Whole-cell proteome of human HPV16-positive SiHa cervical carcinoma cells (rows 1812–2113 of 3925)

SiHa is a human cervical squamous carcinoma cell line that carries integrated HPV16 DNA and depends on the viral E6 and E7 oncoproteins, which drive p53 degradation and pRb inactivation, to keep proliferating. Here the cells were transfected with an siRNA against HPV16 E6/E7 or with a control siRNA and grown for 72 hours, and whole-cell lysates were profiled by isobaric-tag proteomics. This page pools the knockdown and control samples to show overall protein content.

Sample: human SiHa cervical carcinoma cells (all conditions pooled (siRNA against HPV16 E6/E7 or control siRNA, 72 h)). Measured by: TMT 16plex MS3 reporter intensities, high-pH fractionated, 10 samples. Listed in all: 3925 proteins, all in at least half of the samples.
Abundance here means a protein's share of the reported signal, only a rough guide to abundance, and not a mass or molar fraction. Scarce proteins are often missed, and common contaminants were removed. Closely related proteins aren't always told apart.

| Symbol | Abundance (ppm) |
| --- | --- |
| UBE2Q1 | 51 |
| CCDC88A | 51 |
| NIPSNAP2 | 51 |
| CNP | 51 |
| RPA3 | 51 |
| CASK | 51 |
| PSMB8 | 51 |
| SCO1 | 51 |
| SERPINB2 | 51 |
| YTHDF2 | 51 |
| BOLA2 | 51 |
| COPS3 | 51 |
| ACAA1 | 51 |
| ENSA | 51 |
| NUP88 | 51 |
| CFAP20 | 51 |
| LLPH | 51 |
| DUT | 51 |
| SLC35F6 | 51 |
| UFC1 | 51 |
| UQCRH/UQCRHL | 51 |
| FKBP2 | 51 |
| LAMP2 | 51 |
| CPSF7 | 51 |
| TPD52 | 51 |
| KIF4A/KIF4B | 50 |
| ARMC10 | 50 |
| LRBA | 50 |
| KIF2A | 50 |
| BAG3 | 50 |
| TMED4 | 50 |
| PTPA | 50 |
| ALYREF | 50 |
| YKT6 | 50 |
| ATP13A1 | 50 |
| GLRX | 50 |
| STAT3 | 50 |
| CKB | 50 |
| TSC22D2 | 50 |
| CD99 | 50 |
| ATP5MG | 50 |
| SLFN5 | 50 |
| RTN3 | 49 |
| ME1 | 49 |
| NMD3 | 49 |
| WDR44 | 49 |
| NCAPH | 49 |
| LSM14A | 49 |
| RUFY1 | 49 |
| MRPS16 | 49 |
| STAM | 49 |
| MEPCE | 49 |
| RAPH1 | 49 |
| LRRC40 | 49 |
| STOML2 | 49 |
| CYBA | 49 |
| RBM12 | 49 |
| PLOD2 | 49 |
| SSR1 | 49 |
| VAV2 | 49 |
| VWA8 | 48 |
| CRK | 48 |
| NLN | 48 |
| QTRT1 | 48 |
| IGF2BP1 | 48 |
| SAMM50 | 48 |
| MTPN | 48 |
| TXNL4A | 48 |
| SAR1B | 48 |
| CCDC12 | 48 |
| RPS6KA4 | 48 |
| GAR1 | 48 |
| TXNRD2 | 48 |
| UBXN1 | 48 |
| AK4 | 48 |
| YAP1 | 47 |
| MAGT1 | 47 |
| PRPF38A | 47 |
| WASHC4 | 47 |
| SEC61B | 47 |
| TPBG | 47 |
| PCID2 | 47 |
| NUP160 | 47 |
| YY1 | 47 |
| RAD23A | 47 |
| RIOX2 | 47 |
| CEBPZ | 47 |
| RPA2 | 47 |
| ASL | 47 |
| PTPN12 | 47 |
| SNRPC | 47 |
| CXorf38 | 47 |
| DNAJC13 | 46 |
| TBL2 | 46 |
| PBK | 46 |
| SKIC3 | 46 |
| FIP1L1 | 46 |
| CNPY2 | 46 |
| JUNB | 46 |
| FMNL2 | 46 |
| STRN3 | 46 |
| SEC24A | 46 |
| RTKN | 46 |
| BABAM1 | 46 |
| SLTM | 46 |
| ARFGAP2 | 46 |
| PAIP2 | 46 |
| CWF19L1 | 46 |
| PODXL | 45 |
| UBE3C | 45 |
| TP53RK | 45 |
| PFN2 | 45 |
| MIA3 | 45 |
| COA4 | 45 |
| SRC | 45 |
| TFB2M | 45 |
| ERAP1 | 45 |
| AGFG2 | 45 |
| TMEM214 | 45 |
| ITGA3 | 45 |
| POLR1C | 45 |
| EPS15L1 | 45 |
| LSS | 45 |
| EIF2B3 | 45 |
| SPTLC1 | 45 |
| PDHX | 45 |
| VPS4B | 45 |
| PEX14 | 44 |
| DRG2 | 44 |
| NEMF | 44 |
| IMPA1 | 44 |
| STXBP3 | 44 |
| HDHD5 | 44 |
| EMC1 | 44 |
| UBE2O | 44 |
| CIRBP | 44 |
| TSG101 | 44 |
| BCAS2 | 44 |
| FBLIM1 | 44 |
| DIP2B | 44 |
| CHMP1A | 44 |
| NCAPD2 | 44 |
| ISOC1 | 44 |
| NSDHL | 44 |
| HEXIM1 | 44 |
| POLR2D | 43 |
| FLOT1 | 43 |
| FKBP1A | 43 |
| HAGH | 43 |
| EML2 | 43 |
| MAPK14 | 43 |
| SNRPD3 | 43 |
| TERF2 | 43 |
| GPC1 | 43 |
| C11orf98 | 43 |
| HSPBP1 | 43 |
| RNPS1 | 43 |
| GMPPB | 43 |
| RBMS2 | 43 |
| CREB1 | 43 |
| SKIC2 | 43 |
| ZGPAT | 43 |
| GPT2 | 43 |
| IK | 43 |
| ADD1 | 43 |
| ATP6V1C1 | 43 |
| PALLD | 43 |
| OTULIN | 42 |
| TAX1BP1 | 42 |
| DDX20 | 42 |
| PQBP1 | 42 |
| UFD1 | 42 |
| NHP2 | 42 |
| GTF2F1 | 42 |
| PTRHD1 | 42 |
| INTS13 | 42 |
| BAX | 42 |
| MRE11 | 42 |
| CLPP | 42 |
| AGO2 | 42 |
| IGBP1 | 42 |
| CCDC51 | 42 |
| PSMF1 | 42 |
| EGLN1 | 42 |
| TRA2B | 42 |
| COX6C | 42 |
| TIMM8B | 42 |
| HSD17B11 | 42 |
| IRGQ | 42 |
| EXOC5 | 41 |
| NUMB | 41 |
| RNASEH2A | 41 |
| GNAI3 | 41 |
| WDR18 | 41 |
| COX17 | 41 |
| NEDD8 | 41 |
| SF1 | 41 |
| AGFG1 | 41 |
| PRMT7 | 41 |
| RAB5C | 41 |
| ATL1 | 41 |
| PPP2R5E | 41 |
| GRHPR | 41 |
| NUP107 | 41 |
| NME3 | 41 |
| UBE2D1/UBE2D4 | 41 |
| USP47 | 41 |
| GYG1 | 41 |
| MRPS35 | 41 |
| SNX3 | 41 |
| SMAP | 41 |
| GALNS | 41 |
| MRRF | 41 |
| PRKRA | 41 |
| OSBPL11 | 41 |
| DHCR7 | 41 |
| THUMPD3 | 41 |
| RNF20 | 41 |
| SEC62 | 41 |
| SCO2 | 41 |
| ZC3H11A/ZC3H11B | 41 |
| ATP6V1D | 40 |
| RNMT | 40 |
| CCDC93 | 40 |
| CPSF1 | 40 |
| NR3C1 | 40 |
| QDPR | 40 |
| MAP2K4 | 40 |
| PTPN23 | 40 |
| PBDC1 | 40 |
| POLR3B | 40 |
| CARM1 | 40 |
| CYB5A | 40 |
| TJP2 | 40 |
| STX4 | 40 |
| FKBP15 | 40 |
| CCN1 | 40 |
| ACSS2 | 40 |
| BMS1 | 40 |
| POLD1 | 40 |
| MRPL44 | 40 |
| GOLIM4 | 40 |
| SMARCA4 | 40 |
| STAT6 | 39 |
| NCAPG | 39 |
| TM9SF2 | 39 |
| FDX1 | 39 |
| LEO1 | 39 |
| CD151 | 39 |
| EXOC4 | 39 |
| RHOG | 39 |
| CTSB | 39 |
| CASP2 | 39 |
| CNOT2 | 39 |
| KRT19 | 39 |
| MPHOSPH10 | 39 |
| ARL6IP5 | 39 |
| CELF1 | 39 |
| EPS15 | 39 |
| SSH3 | 39 |
| CYB5B | 38 |
| NIF3L1 | 38 |
| HSPA14 | 38 |
| HEBP2 | 38 |
| TARS2 | 38 |
| RSF1 | 38 |
| GRAMD1C | 38 |
| PRCC | 38 |
| LSG1 | 38 |
| BAG5 | 38 |
| EXOSC9 | 38 |
| KIFBP | 38 |
| PRPF31 | 38 |
| CLASP2 | 38 |
| TRAF2 | 38 |
| DHCR24 | 38 |
| ZC3H18 | 38 |
| DDX54 | 37 |
| CTSC | 37 |
| CCAR1 | 37 |
| LARS2 | 37 |
| HBS1L | 37 |
| TXNDC12 | 37 |
| CTR9 | 37 |
| CDK5RAP3 | 37 |
| HACD3 | 37 |
| BCAP29 | 37 |
| BCAT2 | 37 |
| MRPL46 | 37 |
| DNPEP | 37 |
| SCCPDH | 37 |
| HRAS | 37 |
| FOXK1 | 37 |
| GNB1 | 37 |
| DPM1 | 37 |
| POLR2H | 37 |
| ISCU | 37 |
| ATP6V1F | 37 |
| GIGYF2 | 37 |
| VPS13C | 37 |
| NHLRC2 | 37 |
| GOPC | 37 |